== Staphylococcus aureus HTH-type transcriptional regulator SarX (sarX) [Q2G0D1] ==

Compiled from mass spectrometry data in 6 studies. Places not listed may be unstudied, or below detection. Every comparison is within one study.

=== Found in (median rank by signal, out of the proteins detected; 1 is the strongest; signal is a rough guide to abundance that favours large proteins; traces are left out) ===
  cultured cells | no. 620 of 1500 (6 studies, 470 to 990)

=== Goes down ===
  pooled human serum (2 h) vs RPMI 1640 medium (2 h) — Staphylococcus aureus strain BPH2819 cultured cells — 1.5× (n=6)
  0.39 µM I16 vs DMSO, stationary phase — Staphylococcus aureus NCTC 8325 cultures in stationary growth phase — 2.1× (n=3)
  3.13 µM I16 vs DMSO, stationary phase — Staphylococcus aureus NCTC 8325 cultures in stationary growth phase — 4.1× (n=3)